== Protein transport protein SEC22 (CTHT_0028250), Chaetomium thermophilum ==

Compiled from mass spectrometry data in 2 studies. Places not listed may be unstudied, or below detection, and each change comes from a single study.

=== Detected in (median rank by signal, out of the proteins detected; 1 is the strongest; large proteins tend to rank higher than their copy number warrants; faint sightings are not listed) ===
cultured cells  rank 2500 of 5000 (1 study)

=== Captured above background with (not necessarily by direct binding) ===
anti-FLAG pull-downs from Chaetomium thermophilum membranes | SND3-TwinStrep/CCDC47-FLAG pull-down vs wild-type control pull-down | quantified only in SND3/CCDC47 IP (n=4)
ribosome-pellet fraction of anti-FLAG pull-downs from Chaetomium thermophilum membranes | SND3-TwinStrep/CCDC47-FLAG pull-down vs wild-type control pull-down, both in the ribosome-pellet fraction | quantified only in SND3/CCDC47 pellet (n=4)